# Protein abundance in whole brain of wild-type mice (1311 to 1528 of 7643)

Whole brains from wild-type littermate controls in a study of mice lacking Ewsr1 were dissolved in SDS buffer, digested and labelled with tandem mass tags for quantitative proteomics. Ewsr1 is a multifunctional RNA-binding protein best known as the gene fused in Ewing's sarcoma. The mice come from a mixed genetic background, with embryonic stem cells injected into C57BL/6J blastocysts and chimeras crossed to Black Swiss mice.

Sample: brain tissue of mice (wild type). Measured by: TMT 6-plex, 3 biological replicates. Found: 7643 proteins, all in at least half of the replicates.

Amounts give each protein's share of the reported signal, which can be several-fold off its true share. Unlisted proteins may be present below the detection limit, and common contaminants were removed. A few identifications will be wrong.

| rank | symbol | accession | protein name | amount (ppm) |
| --- | --- | --- | --- | --- |
| 1311 | Enah | E9QLZ9 | Protein enabled homolog | 180 |
| 1312 | Tsg101 | Q61187 | Tumor susceptibility gene 101 protein | 180 |
| 1313 | Lama5 | Q61001 | Laminin subunit alpha-5 | 180 |
| 1314 | Ykt6 | Q9CQW1 | Synaptobrevin homolog YKT6 | 180 |
| 1315 | Hpcal1 | P62748 | Hippocalcin-like protein 1 | 180 |
| 1316 | Zfr | O88532 | Zinc finger RNA-binding protein | 180 |
| 1317 | Agap3 | F8VQE9 | Arf-GAP with GTPase, ANK repeat and PH domain-containing protein 3 | 180 |
| 1318 | Gabarapl2 | P60521 | Gamma-aminobutyric acid receptor-associated protein-like 2 | 180 |
| 1319 | Srp72 | F8VQC1 | Signal recognition particle subunit SRP72 | 180 |
| 1320 | Snx6 | Q6P8X1 | Sorting nexin-6 | 180 |
| 1321 | Cops7a | Q9CZ04 | COP9 signalosome complex subunit 7a | 180 |
| 1322 | Tanc2 | A2A690 | Protein TANC2 | 180 |
| 1323 | Numbl | O08919 | Numb-like protein | 180 |
| 1324 | Atg2b | Q80XK6 | Autophagy-related protein 2 homolog B | 180 |
| 1325 | Agrn | M0QWP1 | Agrin | 180 |
| 1326 | Gnb2 | E9QKR0 | Guanine nucleotide-binding protein G(I)/G(S)/G(T) subunit beta-2 | 180 |
| 1327 | Acsl3 | Q9CZW4 | Fatty acid CoA ligase Acsl3 | 170 |
| 1328 | Aqp4 | P55088 | Aquaporin-4 | 170 |
| 1329 | Mtch2 | Q3UA17 | Putative uncharacterized protein | 170 |
| 1330 | Itsn2 | B2RR82 | Itsn2 protein | 170 |
| 1331 | Rasgrf2 | P70392 | Ras-specific guanine nucleotide-releasing factor 2 | 170 |
| 1332 | Parp1 | Q3TF18 | Putative uncharacterized protein | 170 |
| 1333 | Tardbp | Q921F2 | TAR DNA-binding protein 43 | 170 |
| 1334 | Ajm1 | A2AJA9 | Apical junction component 1 homolog | 170 |
| 1335 | Ralgapa1 | Q6GYP7 | Ral GTPase-activating protein subunit alpha-1 | 170 |
| 1336 | Atpif1 | E9PV44 | ATPase inhibitor, mitochondrial | 170 |
| 1337 | Rnf214 | Q8BFU3 | RING finger protein 214 | 170 |
| 1338 | Spta1 | P08032 | Spectrin alpha chain, erythrocytic 1 | 170 |
| 1339 | Cops5 | O35864 | COP9 signalosome complex subunit 5 | 170 |
| 1340 | Cox7a2 | P48771 | Cytochrome c oxidase subunit 7A2, mitochondrial | 170 |
| 1341 | Ndufa2 | Q9CQ75 | NADH dehydrogenase [ubiquinone] 1 alpha subcomplex subunit 2 | 170 |
| 1342 | Ndufv3 | Q3U422 | NADH dehydrogenase [ubiquinone] flavoprotein 3, mitochondrial | 170 |
| 1343 | Eif4b | Q3TSY9 | Putative uncharacterized protein | 170 |
| 1344 | Magi2 | Q9WVQ1 | Membrane-associated guanylate kinase, WW and PDZ domain-containing protein 2 | 170 |
| 1345 | Tollip | Q9QZ06 | Toll-interacting protein | 170 |
| 1346 | Camsap3 | Q80VC9 | Calmodulin-regulated spectrin-associated protein 3 | 170 |
| 1347 | Cse1l | Q9ERK4 | Exportin-2 | 170 |
| 1348 | Rab39b | Q0PD14 | RAB39B, member RAS oncogene family | 170 |
| 1349 | Gdap1l1 | Q8VE33 | Ganglioside-induced differentiation-associated protein 1-like 1 | 170 |
| 1350 | Sltm | Q8CH25 | SAFB-like transcription modulator | 170 |
| 1351 | Arfgef2 | A2A5R2 | Brefeldin A-inhibited guanine nucleotide-exchange protein 2 | 170 |
| 1352 | Ndufaf2 | Q59J78 | NADH dehydrogenase [ubiquinone] 1 alpha subcomplex assembly factor 2 | 170 |
| 1353 | Blmh | Q8R016 | Bleomycin hydrolase | 170 |
| 1354 | Olfm1 | Q8R357 | Noelin | 170 |
| 1355 | Ndufa12 | Q8BME2 | Putative uncharacterized protein | 170 |
| 1356 | Gja1 | P23242 | Gap junction alpha-1 protein | 170 |
| 1357 | Srp68 | Q8BMA6 | Signal recognition particle subunit SRP68 | 170 |
| 1358 | Tex2 | Q6ZPJ0 | Testis-expressed protein 2 | 170 |
| 1359 | Carkd | K3W4M4 | ATP-dependent (S)-NAD(P)H-hydrate dehydratase | 170 |
| 1360 | Coro1b | A2RS22 | Coronin | 170 |
| 1361 | Cmas | Q99KK2 | N-acylneuraminate cytidylyltransferase | 170 |
| 1362 | Col6a3 | J3QQ16 | Protein Col6a3 | 170 |
| 1363 | Mapk8ip3 | K3W4S4 | C-Jun-amino-terminal kinase-interacting protein 3 | 170 |
| 1364 | Cad | B2RQC6 | Multifunctional protein CAD | 170 |
| 1365 | Tpm2 | Q6PJ18 | Tpm2 protein | 170 |
| 1366 | Slc17a6 | Q8BLE7 | Vesicular glutamate transporter 2 | 170 |
| 1367 | Puf60 | Q3UEB3 | Poly(U)-binding-splicing factor PUF60 | 170 |
| 1368 | Tsn | Q62348 | Translin | 170 |
| 1369 | Larp1 | Q6ZQ58 | La-related protein 1 | 170 |
| 1370 | Fnbp1 | Q80TY0 | Formin-binding protein 1 | 170 |
| 1371 | Cacna1e | B2RWX7 | Calcium channel, voltage-dependent, R type, alpha 1E subunit | 170 |
| 1372 | Rogdi | Q3TDK6 | Protein rogdi homolog | 170 |
| 1373 | Arf6 | P62331 | ADP-ribosylation factor 6 | 170 |
| 1374 | Gsto1 | O09131 | Glutathione S-transferase omega-1 | 170 |
| 1375 | Rpl27 | Q5BLJ9 | 60S ribosomal protein L27 | 170 |
| 1376 | Stx7 | O70439 | Syntaxin-7 | 170 |
| 1377 | Pcyox1 | Q3TVT6 | Putative uncharacterized protein | 170 |
| 1378 | Mapre1 | Q3U4H0 | Microtubule-associated protein, RP/EB family, member 1 | 170 |
| 1379 | Rab12 | A2CG35 | Ras-related protein Rab-12 | 170 |
| 1380 | Alg2 | Q9DBE8 | Alpha-1,3/1,6-mannosyltransferase ALG2 | 170 |
| 1381 | Birc6 | S4R1L5 | Baculoviral IAP repeat-containing protein 6 | 170 |
| 1382 | Cyb5r1 | Q9DB73 | NADH-cytochrome b5 reductase 1 | 170 |
| 1383 | Tmem65 | Q4VAE3 | Transmembrane protein 65 | 170 |
| 1384 | Cadm3 | K4DI58 | Cell adhesion molecule 3 | 170 |
| 1385 | Ndufb6 | A2AP31 | NADH dehydrogenase [ubiquinone] 1 beta subcomplex subunit 6 | 170 |
| 1386 | Arl6ip5 | Q8R5J9 | PRA1 family protein 3 | 170 |
| 1387 | Gabrb1 | P50571 | Gamma-aminobutyric acid receptor subunit beta-1 | 170 |
| 1388 | Rpl9 | Q5EBQ6 | MCG10266, isoform CRA_a | 170 |
| 1389 | Ahcyl2 | F8WGT1 | Adenosylhomocysteinase | 170 |
| 1390 | Rab8a | Q0PD50 | RAB8A, member RAS oncogene family, isoform CRA_a | 170 |
| 1391 | Tagln | P37804 | Transgelin | 170 |
| 1392 | Ak4 | Q9WUR9 | Adenylate kinase 4, mitochondrial | 170 |
| 1393 | Nucb1 | Q02819 | Nucleobindin-1 | 170 |
| 1394 | Wdr48 | Q8BH57 | WD repeat-containing protein 48 | 170 |
| 1395 | Prps1 | Q3UPD5 | Putative uncharacterized protein | 170 |
| 1396 | Rpl24 | Q3UW40 | Putative uncharacterized protein | 170 |
| 1397 | Ccdc93 | Q7TQK5 | Coiled-coil domain-containing protein 93 | 170 |
| 1398 | Gpx4 | Q76LV0 | Glutathione peroxidase | 170 |
| 1399 | Snx12 | Q3V2H3 | Sorting nexin-12 | 170 |
| 1400 | Dtna | Q9D2N4 | Dystrobrevin alpha | 170 |
| 1401 | Atp1b3 | P97370 | Sodium/potassium-transporting ATPase subunit beta-3 | 170 |
| 1402 | Ccar1 | Q8CH18 | Cell division cycle and apoptosis regulator protein 1 | 170 |
| 1403 | Ndufa8 | Q9DCJ5 | NADH dehydrogenase [ubiquinone] 1 alpha subcomplex subunit 8 | 170 |
| 1404 | Ca8 | P28651 | Carbonic anhydrase-related protein | 170 |
| 1405 | Traf3 | Q60803 | TNF receptor-associated factor 3 | 160 |
| 1406 | Acap2 | D4AFX6 | Centaurin beta 2 | 160 |
| 1407 | Dlgap2 | Q0VF59 | Disks large-associated protein 2 | 160 |
| 1408 | Abcd3 | P55096 | ATP-binding cassette sub-family D member 3 | 160 |
| 1409 | Rps15a | P62245 | Small ribosomal subunit protein uS8 | 160 |
| 1410 | H2afv | B2RVP5 | Histone H2A | 160 |
| 1411 | Ap3m2 | Q8R2R9 | AP-3 complex subunit mu-2 | 160 |
| 1412 | Akr7a2 | Q8CG76 | Aflatoxin B1 aldehyde reductase member 2 | 160 |
| 1413 | Rps16 | Q5CZY9 | Rps16 protein | 160 |
| 1414 | Ide | Q8CGB9 | Insulin degrading enzyme | 160 |
| 1415 | Vps33b | P59016 | Vacuolar protein sorting-associated protein 33B | 160 |
| 1416 | Sparcl1 | P70663 | SPARC-like protein 1 | 160 |
| 1417 | Qars1 | Q8BML9 | Glutamine--tRNA ligase | 160 |
| 1418 | Plcg1 | Q62077 | 1-phosphatidylinositol 4,5-bisphosphate phosphodiesterase gamma-1 | 160 |
| 1419 | Ddx6 | P54823 | Probable ATP-dependent RNA helicase DDX6 | 160 |
| 1420 | Sorcs2 | Q8CHA4 | MKIAA1329 protein | 160 |
| 1421 | Agpat3 | Q9D517 | 1-acyl-sn-glycerol-3-phosphate acyltransferase gamma | 160 |
| 1422 | Ruvbl1 | P60122 | RuvB-like 1 | 160 |
| 1423 | Cyb5b | Q3TH64 | Putative uncharacterized protein | 160 |
| 1424 | Thy1 | P01831 | Thy-1 membrane glycoprotein | 160 |
| 1425 | Psmb7 | P70195 | Proteasome subunit beta type-7 | 160 |
| 1426 | Osbp | Q3B7Z2 | Oxysterol-binding protein 1 | 160 |
| 1427 | Bag6 | Q9Z1R2 | Large proline-rich protein BAG6 | 160 |
| 1428 | Rab18 | P35293 | Ras-related protein Rab-18 | 160 |
| 1429 | Dnajc13 | D4AFX7 | Receptor mediated endocytosis-8 | 160 |
| 1430 | Myo1b | Q7TQD7 | Myo1b protein | 160 |
| 1431 | Sae1 | Q9R1T2 | SUMO-activating enzyme subunit 1 | 160 |
| 1432 | Gss | Q541E2 | Glutathione synthetase | 160 |
| 1433 | Zfml | E9QML5 | Zinc finger protein 638 | 160 |
| 1434 | Eif5b | Q05D44 | Eukaryotic translation initiation factor 5B | 160 |
| 1435 | Srp54 | P14576 | Signal recognition particle subunit SRP54 | 160 |
| 1436 | Mug1 | P28665 | Murinoglobulin-1 | 160 |
| 1437 | Ndufb3 | Q9CQZ6 | NADH dehydrogenase [ubiquinone] 1 beta subcomplex subunit 3 | 160 |
| 1438 | Brsk2 | Q69Z98 | Serine/threonine-protein kinase BRSK2 | 160 |
| 1439 | Eif4g2 | A0JNY7 | Eukaryotic translation initiation factor 4, gamma 2 | 160 |
| 1440 | Wnk2 | E9QM73 | Serine/threonine-protein kinase WNK2 | 160 |
| 1441 | Gm10094 | E9Q317 | Histone deacetylase complex subunit SAP18 | 160 |
| 1442 | Rpl34 | Q9D1R9 | Large ribosomal subunit protein eL34 | 160 |
| 1443 | Eif4h | Q9WUK2 | Eukaryotic translation initiation factor 4H | 160 |
| 1444 | Sccpdh | Q8R127 | Saccharopine dehydrogenase-like oxidoreductase | 160 |
| 1445 | Snrnp70 | A2RS68 | Small nuclear ribonucleoprotein 70 (U1) | 160 |
| 1446 | Adgrl3 | Q80TS3 | Adhesion G protein-coupled receptor L3 | 160 |
| 1447 | Anln | Q8K298 | Anillin | 160 |
| 1448 | Camkk1 | Q8VBY2 | Calcium/calmodulin-dependent protein kinase kinase 1 | 160 |
| 1449 | Acot1 | Q99L15 | Acot1 protein | 160 |
| 1450 | Rbm14 | Q8C2Q3 | RNA-binding protein 14 | 160 |
| 1451 | Hacd3 | Q8K2C9 | Very-long-chain (3R)-3-hydroxyacyl-CoA dehydratase 3 | 160 |
| 1452 | Taok1 | B2RX66 | non-specific serine/threonine protein kinase | 160 |
| 1453 | Aldh1b1 | Q9CZS1 | Aldehyde dehydrogenase X, mitochondrial | 160 |
| 1454 | Cryab | P23927 | Alpha-crystallin B chain | 160 |
| 1455 | Prpf40a | Q9R1C7 | Pre-mRNA-processing factor 40 homolog A | 160 |
| 1456 | Nlgn2 | Q69ZK9 | Neuroligin-2 | 160 |
| 1457 | Exoc5 | Q3TPX4 | Exocyst complex component 5 | 160 |
| 1458 | Rps13 | P62301 | Small ribosomal subunit protein uS15 | 160 |
| 1459 | Fdps | Q5M8R9 | Farnesyl diphosphate synthetase | 160 |
| 1460 | Pdcd5 | Q564F6 | Programmed cell death protein 5 | 160 |
| 1461 | Vps13d | B1ART2 | Protein Vps13d | 160 |
| 1462 | Tmx3 | Q8BXZ1 | Protein disulfide-isomerase TMX3 | 160 |
| 1463 | Ehd4 | Q3TM70 | EH-domain containing 4 | 160 |
| 1464 | Itgav | P43406 | Integrin alpha-V | 160 |
| 1465 | Tnks1bp1 | P58871 | 182 kDa tankyrase-1-binding protein | 160 |
| 1466 | Smarca4 | Q3TKT4 | SWI/SNF-related matrix-associated actin-dependent regulator of chromatin subfamily A member 4 | 160 |
| 1467 | Ppa2 | Q91VM9 | Inorganic pyrophosphatase 2, mitochondrial | 160 |
| 1468 | Elavl4 | Q80XH9 | Elavl4 protein | 160 |
| 1469 | Sec23a | Q01405 | Protein transport protein Sec23A | 160 |
| 1470 | Lgi3 | Q3V1R3 | Putative uncharacterized protein | 160 |
| 1471 | Kif3b | Q80U27 | MKIAA0359 protein | 160 |
| 1472 | Wbp2 | P97765 | WW domain-binding protein 2 | 160 |
| 1473 | Rpl38 | Q9JJI8 | Large ribosomal subunit protein eL38 | 160 |
| 1474 | Pgm3 | Q3TFH8 | Putative uncharacterized protein | 160 |
| 1475 | Crocc | Q8CJ40 | Rootletin | 160 |
| 1476 | Gucy1a2 | F8VQK3 | Protein Gucy1a2 | 160 |
| 1477 | Fmnl1 | A2AB60 | Formin-like 1, isoform CRA_c | 160 |
| 1478 | Api5 | O35841 | Apoptosis inhibitor 5 | 160 |
| 1479 | Hycc2 | Q8C729 | Hyccin 2 | 160 |
| 1480 | Tpm4 | Q6IRU2 | Tropomyosin alpha-4 chain | 160 |
| 1481 | Cpne1 | Q3U893 | Putative uncharacterized protein | 160 |
| 1482 | Rab11fip5 | Q6ZQ33 | MKIAA0857 protein | 160 |
| 1483 | Ecpas | Q6PDI5 | Proteasome adapter and scaffold protein ECM29 | 160 |
| 1484 | Psmb3 | Q9R1P1 | Proteasome subunit beta type-3 | 160 |
| 1485 | Cadm1 | Q8R5M8 | Cell adhesion molecule 1 | 160 |
| 1486 | Rpl11 | Q9CXW4 | Large ribosomal subunit protein uL5 | 150 |
| 1487 | Snrpd2 | Q14AF6 | Small nuclear ribonucleoprotein Sm D2 | 150 |
| 1488 | Dnajc7 | Q3UL32 | Putative uncharacterized protein | 150 |
| 1489 | Pdap1 | B2RTB0 | PDGFA associated protein 1 | 150 |
| 1490 | Nptx1 | Q62443 | Neuronal pentraxin-1 | 150 |
| 1491 | Zzef1 | E9Q5W5 | Zinc finger ZZ-type and EF-hand domain-containing protein 1 | 150 |
| 1492 | Lgi2 | Q50DZ7 | LGI2B brain-derived splice form | 150 |
| 1493 | Herc1 | E9PZP8 | Protein Herc1 | 150 |
| 1494 | Grpel1 | Q99LP6 | GrpE protein homolog 1, mitochondrial | 150 |
| 1495 | Xpo7 | Q9EPK7 | Exportin-7 | 150 |
| 1496 | Tra2b | P62996 | Transformer-2 protein homolog beta | 150 |
| 1497 | Begain | F8WIG2 | Brain-enriched guanylate kinase-associated protein | 150 |
| 1498 | Dock10 | Q8BZN6 | Dedicator of cytokinesis protein 10 | 150 |
| 1499 | Pdpr | Q7TSQ8 | Pyruvate dehydrogenase phosphatase regulatory subunit, mitochondrial | 150 |
| 1500 | Erh | G3UW85 | Enhancer of rudimentary homolog | 150 |
| 1501 | Farsa | Q8C0C7 | Phenylalanine--tRNA ligase alpha subunit | 150 |
| 1502 | Pck2 | Q8BH04 | Phosphoenolpyruvate carboxykinase [GTP], mitochondrial | 150 |
| 1503 | Eif2s2 | Q3ULL5 | Eif2s2 protein | 150 |
| 1504 | Ehbp1 | Q69ZW3 | EH domain-binding protein 1 | 150 |
| 1505 | Arhgap23 | B1AQY2 | Rho GTPase-activating protein 23 | 150 |
| 1506 | Epn2 | Q5NCM7 | Putative uncharacterized protein | 150 |
| 1507 | Diras1 | Q91Z61 | GTP-binding protein Di-Ras1 | 150 |
| 1508 | Stx12 | Q9ER00 | Syntaxin-12 | 150 |
| 1509 | Akt1 | P31750 | RAC-alpha serine/threonine-protein kinase | 150 |
| 1510 | Raly | Q64012 | RNA-binding protein Raly | 150 |
| 1511 | Dnajc3 | Q3UKA1 | Putative uncharacterized protein | 150 |
| 1512 | Psd | Q5DTT2 | PH and SEC7 domain-containing protein 1 | 150 |
| 1513 | Mlec | Q6ZQI3 | Malectin | 150 |
| 1514 | Chordc1 | Q9D1P4 | Cysteine and histidine-rich domain-containing protein 1 | 150 |
| 1515 | Lrrc47 | E9PV22 | Leucine-rich repeat-containing protein 47 | 150 |
| 1516 | Ncs1 | Q8BNY6 | Neuronal calcium sensor 1 | 150 |
| 1517 | Trnt1 | Q8K1J6 | CCA tRNA nucleotidyltransferase 1, mitochondrial | 150 |
| 1518 | Als2 | Q920R0 | Alsin | 150 |
| 1519 | Trappc9 | Q3U0M1 | Trafficking protein particle complex subunit 9 | 150 |
| 1520 | Tars3 | Q8BLY2 | Threonine--tRNA ligase 2, cytoplasmic | 150 |
| 1521 | Selenbp1 | P17563 | Methanethiol oxidase | 150 |
| 1522 | Pdk2 | Q9JK42 | [Pyruvate dehydrogenase (acetyl-transferring)] kinase isozyme 2, mitochondrial | 150 |
| 1523 | Ctsb | P10605 | Cathepsin B | 150 |
| 1524 | Rap1gap2 | Q5SVL6 | Rap1 GTPase-activating protein 2 | 150 |
| 1525 | Mpst | Q99J99 | 3-mercaptopyruvate sulfurtransferase | 150 |
| 1526 | Tmem30a | Q8VEK0 | Cell cycle control protein 50A | 150 |
| 1527 | Golga3 | E9QP99 | Golgin subfamily A member 3 | 150 |
| 1528 | Plxnb2 | B2RXS4 | Plexin-B2 | 150 |